== Rattus norvegicus Inositol-trisphosphate 3-kinase A (Itpka) ==

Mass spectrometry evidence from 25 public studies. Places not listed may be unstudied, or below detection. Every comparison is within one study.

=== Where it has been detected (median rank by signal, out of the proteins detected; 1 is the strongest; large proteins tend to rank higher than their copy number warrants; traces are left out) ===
- cerebellum molecular layer [#620 of 5100 (1 study)]
- lateral septum [#650 of 3800 (1 study)]
- hippocampus [#720 of 4400 (9 studies, middle half 540 to 910)]
- frontal cortex [#990 of 5800 (2 studies, 810 to 1200)]
- visual cortex [#600 of 1900 (1 study)]
- medial prefrontal cortex [#950 of 4500 (1 study)]
- cerebellar white matter [#1100 of 4900 (1 study)]
- neocortex [#930 of 3300 (1 study)]
- nucleus accumbens [#1300 of 5900 (2 studies, 730 to 1900)]
- brain [#1100 of 3300 (7 studies, 560 to 1900)]
- medial amygdala [#1500 of 4500 (1 study)]

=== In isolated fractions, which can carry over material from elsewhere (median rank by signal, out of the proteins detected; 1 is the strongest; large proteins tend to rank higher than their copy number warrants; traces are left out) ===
- hippocampus, synaptosomes [#630 of 2100 (1 study)]
- frontal cortex, synaptosomes [#1100 of 6700 (1 study)]
- hippocampus, synaptoneurosomes [#1100 of 3800 (1 study)]

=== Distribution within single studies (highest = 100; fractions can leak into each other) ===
- brain 100, lung 17, testis 3

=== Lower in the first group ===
- NHE6 knockout vs wild type [hippocampus of 8.5-month-old male rats]: 1.4-fold (n=7)

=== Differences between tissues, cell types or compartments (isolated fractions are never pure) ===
- liver vs brain [Rattus norvegicus]: quantified only in brain (n=8, technical repeats)